**Rattus norvegicus Cubilin (Cubn)**

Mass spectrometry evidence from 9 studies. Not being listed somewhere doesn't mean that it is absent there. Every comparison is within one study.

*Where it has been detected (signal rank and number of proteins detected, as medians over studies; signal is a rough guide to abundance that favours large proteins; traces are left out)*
- urine; no. 350 of 1900 (1 study)
- kidney tubules; no. 720 of 5900 (1 study)
- kidney; no. 660 of 4000 (6 studies, 370 to 1200)
- intestinal fluid; no. 260 of 480 (1 study)
- heart primordium; no. 990 of 7200 (1 study)
- glomerulus; no. 1200 of 6200 (1 study)

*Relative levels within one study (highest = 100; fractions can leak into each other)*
- kidney 100
- kidney 100, testis 2

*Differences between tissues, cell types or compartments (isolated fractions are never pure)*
- kidney vs lung — Rattus norvegicus — quantified only in kidney (n=8, technical repeats)
- kidney vs liver — Rattus norvegicus — quantified only in kidney (n=3)
- tubules vs glomeruli, after ex vivo perifusion — Rattus norvegicus — 2.9× higher (n=3)
- lung vs kidney — Rattus norvegicus — quantified only in kidney (n=4)
- testis vs kidney — Rattus norvegicus — 58× lower (n=4)